== JEQ12_016452, Uncharacterized protein, Ovis aries ==

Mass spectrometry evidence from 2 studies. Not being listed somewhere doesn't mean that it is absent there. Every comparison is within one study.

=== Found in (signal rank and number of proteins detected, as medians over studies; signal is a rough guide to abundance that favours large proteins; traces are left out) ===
• liver: #1200 of 4800 (1 study)

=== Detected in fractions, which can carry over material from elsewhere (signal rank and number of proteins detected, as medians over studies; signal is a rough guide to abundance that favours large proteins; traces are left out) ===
• amniotic epithelial cells, microvesicle-depleted culture medium: #340 of 2100 (1 study)
• amniotic epithelial cells, culture medium: #570 of 2400 (1 study)